== Rhoptry-associated protein 1 (PF3D7_1410400) in Plasmodium falciparum ==

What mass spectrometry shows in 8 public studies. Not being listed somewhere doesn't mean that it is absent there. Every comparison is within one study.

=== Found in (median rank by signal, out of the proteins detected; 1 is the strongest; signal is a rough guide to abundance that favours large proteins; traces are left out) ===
  cultured cells (Plasmodium falciparum with Homo sapiens) | no. 43 of 2500 (1 study)
  gametocytes | no. 58 of 4300 (1 study)
  cultured cells | no. 85 of 3500 (3 studies, 15 to 150)
  asexual blood stage (Plasmodium falciparum with Homo sapiens) | no. 310 of 5900 (1 study)
  stage V gametocytes | no. 1100 of 2300 (1 study)

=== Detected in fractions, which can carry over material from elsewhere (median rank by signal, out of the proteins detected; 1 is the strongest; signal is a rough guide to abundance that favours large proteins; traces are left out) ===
  gametocytes, 25-35% sucrose fraction | no. 85 of 1600 (1 study)
  gametocytes, 35-45% sucrose fraction | no. 130 of 1700 (1 study)
  gametocytes, 45-60% sucrose fraction | no. 140 of 1700 (1 study)

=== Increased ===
  Plasmodium falciparum IGP2 gametocytes in cultured human red blood cells; DPL deletion vs wild type, day 9: 1.7x (n=4)

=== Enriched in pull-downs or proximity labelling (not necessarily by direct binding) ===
  probe pull-downs from saponin-freed Plasmodium falciparum 3D7 blood-stage parasites; probe 1590 pull-down vs DMSO control: 4.6x (n=3)
  probe pull-downs from saponin-freed Plasmodium falciparum 3D7 blood-stage parasites; probe 1591 pull-down vs DMSO control: 5.2x (n=3)